# GET2 (Golgi to ER traffic protein 2), Saccharomyces cerevisiae

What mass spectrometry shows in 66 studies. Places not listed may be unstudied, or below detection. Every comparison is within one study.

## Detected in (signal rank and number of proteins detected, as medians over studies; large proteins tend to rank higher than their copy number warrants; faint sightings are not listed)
- cultured cells | no. 1400 of 3400 (56 studies, middle half 1200 to 1800)
- colonies | no. 1600 of 2500 (1 study)
- meiotic cells | no. 1600 of 2600 (1 study)

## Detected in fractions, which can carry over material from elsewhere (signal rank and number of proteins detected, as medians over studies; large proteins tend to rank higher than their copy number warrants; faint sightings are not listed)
- cultured cells, ER membranes, Rtn1 immunoisolation | no. 160 of 1600 (1 study)
- cultured cells, carbonate-washed membranes | no. 250 of 2900 (1 study)
- cultured cells, 6,000 g pellet | no. 420 of 4000 (1 study)
- cultured cells, ER membranes, Elo3 immunoisolation | no. 350 of 2100 (1 study)
- cultured cells, vacuoles | no. 370 of 2100 (1 study)
- cultured cells, 1,000 g pellet | no. 540 of 3900 (1 study)
- cultured cells, 3,000 g pellet | no. 550 of 3900 (1 study)
- cultured cells, vacuolar membrane | no. 480 of 2600 (1 study)
- cultured cells, 12,000 g pellet | no. 630 of 3600 (1 study)
- cultured cells, insoluble fraction | no. 730 of 2800 (1 study)
- cultured cells, mitochondria | no. 830 of 3500 (2 studies, 610 to 1100)
- cultured cells, crude membranes | no. 880 of 3500 (1 study)

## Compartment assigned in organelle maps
- endoplasmic reticulum | yeast cells

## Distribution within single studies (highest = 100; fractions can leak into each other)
- fractions of cultured cells: ER membranes, Rtn1 immunoisolation 100, carbonate-washed membranes 35, crude membranes 13, whole 5
- fractions of cultured cells: 100 kDa filter retentate 100, 50 kDa filter retentate 73, 30 kDa filter retentate 39
- fractions of cultured cells: 6,000 g pellet 100, 3,000 g pellet 85, 1,000 g pellet 80, 12,000 g pellet 48, down to 24,000 g pellet 16

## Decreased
- clarified lysate of Saccharomyces cerevisiae BY4742 cells from log-phase culture; desiccated and rehydrated soluble fraction vs total lysate: 1.9x (n=3)
- Saccharomyces cerevisiae cells; ethanol vs glucose as carbon source, wild type: 1.6x (n=4)

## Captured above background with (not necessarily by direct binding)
- anti-GFP pull-downs from phosphate-starved (8 h) Saccharomyces cerevisiae cells; Atg11-3GFP pull-down vs GFP alone: quantified only in Atg11-GFP (n=4)
- anti-ALFA pull-downs from Saccharomyces cerevisiae cells; ALFA-tagged Lcb1 pull-down vs untagged control pull-down: 4.3x (n=3)
- anti-ALFA pull-downs from Saccharomyces cerevisiae cells; ALFA-tagged Lcb1 lacking transmembrane helix 1 pull-down vs untagged control pull-down: 3.2x (n=3)

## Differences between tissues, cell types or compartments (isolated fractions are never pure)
- Saccharomyces cerevisiae cells expressing Elo3 bait grown in SCD complete medium; Elo3-isolated ER membranes vs whole cell lysate: 7x higher (n=3)
- Saccharomyces cerevisiae cells expressing Rtn1 bait grown in SCD complete medium; Rtn1-isolated ER membranes vs whole cell lysate: 7.4x higher (n=3)

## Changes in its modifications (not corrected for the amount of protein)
- S45 phosphorylation (P40056): Saccharomyces cerevisiae cells grown in synthetic dextrose complete medium; rapamycin for 1 h vs untreated, in npr1 deletion cells: 2.2x higher (n=3)
- S45 phosphorylation (P40056): Saccharomyces cerevisiae wild-type cells grown in synthetic dextrose complete medium; nitrogen starvation vs exponential growth, wild type: 1.5x lower (n=6)
- S60 phosphorylation (P40056): Saccharomyces cerevisiae BY4741 cells; starvation vs exponential growth: quantified only in Exponential (n=2)
- T56 phosphorylation (P40056): Saccharomyces cerevisiae BY4741 cells; starvation vs exponential growth: 2.2x higher (n=2)